== Protein content of Lgr5-high stem cells sorted from mouse small intestinal crypts (rows 1–473 of 4731) ==

Lgr5 marks the intestinal stem cells at the base of small intestinal crypts. Cells with high Lgr5 reporter signal were sorted from mice of several ages and both sexes, and all groups were analysed together. These stem cells divide continuously to renew the epithelium every few days.

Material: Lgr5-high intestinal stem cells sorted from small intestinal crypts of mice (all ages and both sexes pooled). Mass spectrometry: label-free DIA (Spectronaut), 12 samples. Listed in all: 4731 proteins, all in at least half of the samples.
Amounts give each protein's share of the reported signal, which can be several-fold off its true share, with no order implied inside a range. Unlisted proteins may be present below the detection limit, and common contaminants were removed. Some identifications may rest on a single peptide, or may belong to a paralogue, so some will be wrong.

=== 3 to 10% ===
H2ac25/Hist1h2af/H2ac12/… [Q8BFU2]
H2bc7/H2bc14/H2bc3/… [P10853]
H4c1 [P62806]

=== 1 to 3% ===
Actb – Actin, cytoplasmic 1 [P60710]
Calm1 – Calmodulin [P62204]

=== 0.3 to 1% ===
Actg1 [P63260]
Agr2 [O88312]
Aldh1b1 [Q9CZS1]
Atp1a1 [Q8VDN2]
Atp5f1a [Q03265]
Atp5f1b [P56480]
Calr [P14211]
Cps1 [Q8C196]
Defa20 [Q45VN2]
Eef1a1 [P10126]
Eef2 [P58252]
Gapdh [P16858]
H1-1 [P43275]
H1-2 [P15864]
H1-3 [P43277]
H1-4 [P43274]
H1-5 [P43276]
H3c1 [P68433]
Hnrnpa2b1 [O88569]
Hsp90ab1 [P11499]
Hspa8 [P63017]
Hspe1 [Q64433]
Itln1 [O88310]
Krt19 [P19001]
Krt8 [P11679]
Lgals2 [Q9CQW5]
Lyz1 [P17897]
Oat [P29758]
Ppia [P17742]
Prdx1 [P35700]
Ran [P62827]
Slc25a5 [P51881]
Tkt [P40142]
Tuba1a [P68369]
Ywhaz [P63101]

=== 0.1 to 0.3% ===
Aco2 [Q99KI0]
Ahcy [P50247]
Aldh2 [P47738]
Aldob [Q91Y97]
Anxa4 [P97429]
Arhgap10 [Q6Y5D8]
Atp1b1 [P14094]
Atp5f1c [Q91VR2]
Atp5f1d [Q9D3D9]
Atp5me [Q06185]
Atp5pd [Q9DCX2]
Bbs4 [Q8C1Z7]
Cfl1 [P18760]
Cox4i1 [P19783]
Cox5a [P12787]
Cox5b [P19536]
Cox6b1 [P56391]
Cox6c [Q9CPQ1]
Cs [Q9CZU6]
Cyc1 [Q9D0M3]
Ddx17 [Q501J6]
Ddx39b [Q9Z1N5]
Defa22/Defa21 [Q8C1N8]
Defa29 [P17533]
Eef1g [Q9D8N0]
Eftud2 [O08810]
Eif4a1 [P60843]
Eno1 [P17182]
Eppk1 [Q8R0W0]
Evpl [Q9D952]
Fus [P56959]
Gsto1 [O09131]
Gstp1 [P19157]
Hadh [Q61425]
Hadhb [Q99JY0]
Hnrnpa1 [P49312]
Hnrnpa3 [Q8BG05]
Hnrnpab [Q99020]
Hnrnpc [Q9Z204]
Hnrnpd [Q60668]
Hnrnph1 [O35737]
Hnrnpk [P61979]
Hnrnpu [Q8VEK3]
Hsp90aa1 [P07901]
Hsp90b1 [P08113]
Hspa5 [P20029]
Hspa9 [P38647]
Hspd1 [P63038]
Krt18 [P05784]
Ldha [P06151]
Lgals4 [Q8K419]
Map3k19 [E9Q3S4]
Mdh1 [P14152]
Mdh2 [P08249]
Mtco2 [P00405]
Myl1/Myl3 [P05977]
Myl6 [Q60605]
Ncl [P09405]
Ndufa4 [Q62425]
Nme2 [Q01768]
Npm1 [Q61937]
P4hb [P09103]
Pa2g4 [P50580]
Pabpc1 [P29341]
Pcbp1 [P60335]
Pdia3 [P27773]
Pdia6 [Q922R8]
Pebp1 [P70296]
Pfn1 [P62962]
Phb2 [O35129]
Pkm [P52480]
Ppa1 [Q9D819]
Ppib [P24369]
Prdm16 [A2A935]
Prdx2 [Q61171]
Prdx4 [O08807]
Prdx6 [O08709]
Psap [Q61207]
Psme1 [P97371]
Rab6a [P35279]
Rack1 [P68040]
Rpl10a [P53026]
Rpl11 [Q9CXW4]
Rpl12 [P35979]
Rpl13a [P19253]
Rpl14 [Q9CR57]
Rpl17 [Q9CPR4]
Rpl18 [P35980]
Rpl22 [P67984]
Rpl27 [P61358]
Rpl27a [P14115]
Rpl3 [P27659]
Rpl31 [P62900]
Rpl35 [Q6ZWV7]
Rpl38 [Q9JJI8]
Rpl4 [Q9D8E6]
Rpl6 [P47911]
Rpl7 [P14148]
Rpl7a [P12970]
Rpl8 [P62918]
Rplp0 [P14869]
Rplp2 [P99027]
Rps11 [P62281]
Rps13 [P62301]
Rps14 [P62264]
Rps15a [P62245]
Rps16 [P14131]
Rps18 [P62270]
Rps19 [Q9CZX8]
Rps2 [P25444]
Rps25 [P62852]
Rps26 [P62855]
Rps27a [P62983]
Rps3 [P62908]
Rps3a [P97351]
Rps4x [P62702]
Rps6 [P62754]
Rps7 [P62082]
Rps8 [P62242]
Rps9 [Q6ZWN5]
Rpsa [P14206]
Set [Q9EQU5]
Sfpq [Q8VIJ6]
Slain1 [Q68FF7]
Slc12a2 [P55012]
Slc25a3 [Q8VEM8]
Sod1 [P08228]
Srsf1 [Q6PDM2]
Srsf2 [Q62093]
Srsf3 [P84104]
Stmn1 [P54227]
Stmn2 [P55821]
Sumo2 [P61957]
Taldo1 [Q93092]
Tmpo [Q61033]
Tpm3 [P21107]
Tubb4b [P68372]
Tubb5 [P99024]
Txn [P10639]
Uqcrc2 [Q9DB77]
Vil1 [Q62468]
Ywhab [Q9CQV8]
Ywhae [P62259]

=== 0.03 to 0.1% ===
Acaa2 [Q8BWT1]
Acat1 [Q8QZT1]
Acta2/Actg2 [P62737]
Actn4 [P57780]
Adh1 [P00329]
Afg2a [Q3UMC0]
Aifm1 [Q9Z0X1]
Ak2 [Q9WTP6]
Akr1a1 [Q9JII6]
Akr1b1 [P45376]
Aldh18a1 [Q9Z110]
Aldh9a1 [Q9JLJ2]
Aldoa [P05064]
Ang4 [Q3TMQ6]
Anp32a [O35381]
Anp32b [Q9EST5]
Anxa11 [P97384]
Apex1 [P28352]
Arf3/Arf1 [P61205]
Arf4 [P61750]
Arhgdia [Q99PT1]
Arpc4 [P59999]
Atic [Q9CWJ9]
Atp5f1e [P56382]
Atp5mf [P56135]
Atp5mg [Q9CPQ8]
Atp5pb [Q9CQQ7]
Atp5pf [P97450]
Atp5po [Q9DB20]
Banf1 [O54962]
Bdh1 [Q80XN0]
Bsg [P18572]
C1qbp [O35658]
Canx [P35564]
Capza1 [P47753]
Cbx3 [P23198]
Cct2 [P80314]
Cct3 [P80318]
Cct4 [P80315]
Cct5 [P80316]
Cct6a [P80317]
Cct7 [P80313]
Cct8 [P42932]
Cdh17 [Q9R100]
Cenpv [Q9CXS4]
Ces2c [Q91WG0]
Ckb [Q04447]
Ckmt1 [P30275]
Clta [O08585]
Cltc [Q68FD5]
Cmpk1 [Q9DBP5]
Copa [Q8CIE6]
Cotl1 [Q9CQI6]
Crip1 [P63254]
Ctnna1 [P26231]
Ctnnb1 [Q02248]
Cyb5a [P56395]
Cyb5b [Q9CQX2]
Cyb5r3 [Q9DCN2]
Cycs [P62897]
Dbi [P31786]
Ddost [O54734]
Ddx3x [Q62167]
Ddx5 [Q61656]
Decr1 [Q9CQ62]
Defa24 [Q5G865]
Defa3/Defa8 [P28310]
Dhrs4 [Q99LB2]
Dhx9 [O70133]
Dld [O08749]
Dsp [E9Q557]
Dstn [Q9R0P5]
Eef1b [O70251]
Eef1d [P57776]
Eif2a [Q8BJW6]
Eif2s1 [Q6ZWX6]
Eif3b [Q8JZQ9]
Eif3c [Q8R1B4]
Eif4h [Q9WUK2]
Eif5a [P63242]
Elavl1 [P70372]
Epcam [Q99JW5]
Erh [P84089]
Ermp1 [Q3UVK0]
Esd [Q9R0P3]
Etfa [Q99LC5]
Etfb [Q9DCW4]
Ewsr1 [Q61545]
Fabp1 [P12710]
Fabp2 [P55050]
Fabp6 [P51162]
Fau [P62862]
Fbl [P35550]
Fbp2 [P70695]
Fh [P97807]
Fkbp1a [P26883]
Fkbp2 [P45878]
Fkbp4 [P30416]
G3bp1 [P97855]
Ganab [Q8BHN3]
Gdi2 [Q61598]
Glrx [Q9QUH0]
Glud1 [P26443]
Gmds [Q8K0C9]
Gnb2 [P62880]
Got2 [P05202]
Gpa33 [Q9JKA5]
Gstm2 [P15626]
H1-0 [P10922]
H2az1/H2az2 [P0C0S6]
Hadha [Q8BMS1]
Hbb-b1 [P02088]
Hdgf [P51859]
Hint1 [P70349]
Hmgb1 [P63158]
Hmgb2 [P30681]
Hnrnpf [Q9Z2X1]
Hnrnpl [Q8R081]
Hnrnpm [Q9D0E1]
Hsd17b10 [O08756]
Hspa1l [P16627]
Hspa4 [Q61316]
Hyou1 [Q9JKR6]
Idh2 [P54071]
Idh3a [Q9D6R2]
Irag2 [Q60664]
Khsrp [Q3U0V1]
Kpnb1 [P70168]
Krt7 [Q9DCV7]
Lasp1 [Q61792]
Lbr [Q3U9G9]
Lmnb1 [P14733]
Lrrc59 [Q922Q8]
Lta4h [P24527]
Macroh2a1 [Q9QZQ8]
Maoa [Q64133]
Mapk3 [Q63844]
Marcks [P26645]
Mif [P34884]
Mlec [Q6ZQI3]
Mocs3 [A2BDX3]
Mtarc2 [Q922Q1]
Mtatp8 [P03930]
Mtch2 [Q791V5]
Mthfd1 [Q922D8]
Muc2 [Q80Z19]
Myh9 [Q8VDD5]
Myl12b [Q3THE2]
Myo1a [O88329]
Naca [P70670]
Nars1 [Q8BP47]
Nasp [Q99MD9]
Ndufa10 [Q99LC3]
Ndufs1 [Q91VD9]
Ndufs3 [Q9DCT2]
Nek10 [Q3UGM2]
Nfu1 [Q9QZ23]
Nme1 [P15532]
Nup85 [Q8R480]
Ogdh [Q60597]
Olfm4 [Q3UZZ4]
Ostc [Q78XF5]
Otc [P11725]
P01878 – Ig alpha chain C region
Paat [Q9D2Q3]
Park7 [Q99LX0]
Parp14 [Q2EMV9]
Pcbp2 [Q61990]
Pcna [P17918]
Pdcd4 [Q61823]
Pdhb [Q9D051]
Pdia4 [P08003]
Pdlim1 [O70400]
Pgd [Q9DCD0]
Pgk1 [P09411]
Phb1 [P67778]
Plac8 [Q9JI48]
Plcb3 [P51432]
Plec [Q9QXS1]
Plp2 [Q9R1Q7]
Pmm2 [Q9Z2M7]
Pmpcb [Q9CXT8]
Ppp1r1b [Q60829]
Prdx3 [P20108]
Prkcsh [O08795]
Psma1 [Q9R1P4]
Psma3 [O70435]
Psma4 [Q9R1P0]
Psma6 [Q9QUM9]
Psma7 [Q9Z2U0]
Psmb1 [O09061]
Ptbp1 [P17225]
Ptges3 [Q9R0Q7]
Ptma [P26350]
Ptms [Q9D0J8]
Pycard [Q9EPB4]
Rab11b [P46638]
Rab1a [P62821]
Rab2a [P53994]
Rad23b [P54728]
Ranbp1 [P34022]
Rbbp7 [Q60973]
Rbm3 [O89086]
Rbmx [Q9WV02]
Rcc2 [Q8BK67]
Reln [Q60841]
Rpl10 [Q6ZWV3]
Rpl13 [P47963]
Rpl15 [Q9CZM2]
Rpl18a [P62717]
Rpl19 [P84099]
Rpl21 [O09167]
Rpl23 [P62830]
Rpl23a [P62751]
Rpl24 [Q8BP67]
Rpl26 [P61255]
Rpl28 [P41105]
Rpl30 [P62889]
Rpl35a [O55142]
Rpl5 [P47962]
Rpl9 [P51410]
Rplp1 [P47955]
Rpn1 [Q91YQ5]
Rpn2 [Q9DBG6]
Rps10 [P63325]
Rps12 [P63323]
Rps20 [P60867]
Rps21 [Q9CQR2]
Rps24 [P62849]
Rps27 [Q6ZWU9]
Rps27l [Q6ZWY3]
Rps28 [P62858]
Rps5 [P97461]
Sarnp [Q9D1J3]
Sdha [Q8K2B3]
Sdhb [Q9CQA3]
Sec61b [Q9CQS8]
Serbp1 [Q9CY58]
Serpinb1a [Q9D154]
Shmt1 [P50431]
Snrpd3 [P62320]
Sri [Q6P069]
Srsf4 [Q8VE97]
Srsf7 [Q8BL97]
Ssr1 [Q9CY50]
St13 [Q99L47]
Stip1 [Q60864]
Suclg1 [Q9WUM5]
Suclg2 [Q9Z2I8]
Syncrip [Q7TMK9]
Tagln2 [Q9WVA4]
Tardbp [Q921F2]
Tcp1 [P11983]
Tgm2 [P21981]
Ticrr [Q8BQ33]
Tmsb10 [Q6ZWY8]
Tpd52 [Q62393]
Tpi1 [P17751]
Trap1 [Q9CQN1]
Trim28 [Q62318]
Tspan8 [Q8R3G9]
Tuba4a [P68368]
Tubb6 [Q922F4]
Tufm [Q8BFR5]
Txndc17 [Q9CQM5]
Txndc5 [Q91W90]
U2af1 [Q9D883]
U2af2 [P26369]
Uba1 [Q02053]
Ube2n [P61089]
Ufm1 [P61961]
Uqcrb [Q9D855]
Uqcrc1 [Q9CZ13]
Uqcrfs1 [Q9CR68]
Uqcrh [P99028]
Uqcrq [Q9CQ69]
Vapa [Q9WV55]
Vars1 [Q9Z1Q9]
Vcp [Q01853]
Vdac1 [Q60932]
Vdac2 [Q60930]
Vdac3 [Q60931]
Vwa8 [Q8CC88]
Wars1 [P32921]
Wdr1 [O88342]
Ybx1 [P62960]
Yeats2 [Q3TUF7]
Ywhag [P61982]
Ywhaq [P68254]
Zg16 [Q8K0C5]

Histones, actin, calmodulin and chaperones rank highest, as expected for rapidly cycling cells. Paneth cell products such as alpha-defensin 20 and lysozyme also appear; Paneth cells sit next to stem cells and may be co-sorted with them.